**SEPTIN5 – Septin-5 in Equus caballus**

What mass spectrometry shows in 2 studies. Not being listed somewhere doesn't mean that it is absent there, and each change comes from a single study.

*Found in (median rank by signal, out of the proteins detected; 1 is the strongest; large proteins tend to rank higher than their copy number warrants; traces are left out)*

superficial digital flexor tendon: rank 1300 of 4600 (1 study)
deep digital flexor tendon: rank 1600 of 3900 (1 study)
right atrium: rank 1600 of 3000 (1 study)
common digital extensor tendon: rank 2000 of 3800 (1 study)
left atrium: rank 1800 of 3100 (1 study)
left ventricle: rank 1900 of 2700 (1 study)

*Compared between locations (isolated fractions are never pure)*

superficial digital flexor tendon vs common digital extensor tendon [Equus caballus]: 1.9-fold higher (n=19)